# Phosphorylation changes in human glioblastoma stem-like cells after 15 minutes of humanin

Patient-derived glioblastoma stem-like cells, grown as spheres in serum-free medium with B27, EGF and FGF, were treated with 200 nM humanin for 15 minutes and compared with untreated cells. Humanin is a short peptide encoded within the mitochondrial MT-RNR2 gene. It can act on cells through a GP130 (IL6ST)-containing receptor and has been reported to promote chemoresistance in glioblastoma. Phosphopeptides were enriched from whole-cell digests and quantified without labels.

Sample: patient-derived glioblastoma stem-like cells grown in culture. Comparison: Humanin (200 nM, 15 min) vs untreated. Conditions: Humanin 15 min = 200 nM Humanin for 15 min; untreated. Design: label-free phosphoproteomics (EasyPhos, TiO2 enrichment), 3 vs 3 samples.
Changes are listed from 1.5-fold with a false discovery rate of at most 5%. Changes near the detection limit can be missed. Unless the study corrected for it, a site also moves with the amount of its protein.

Of 6773 phosphorylation sites compared, 1 was higher and 1 lower in “Humanin 15 min” than in “untreated”.

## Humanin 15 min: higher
Gene	Residue	Accession	Factor	Replicates agreeing	q
SRRM2	S1501	Q9UQ35	8.3-fold	3/3	0.05

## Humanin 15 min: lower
Gene	Residue	Accession	Factor	Replicates agreeing	q
BCL9	S104	O00512	3.9-fold	3/3	0.05

Fifteen minutes of humanin barely altered the measured phosphoproteome. Two sites passed the test: a rise at SRRM2 S1501 and a fall at BCL9 S104. Each rests on a single site and deserves independent confirmation. The replicates are repeat cultures of a single patient-derived line.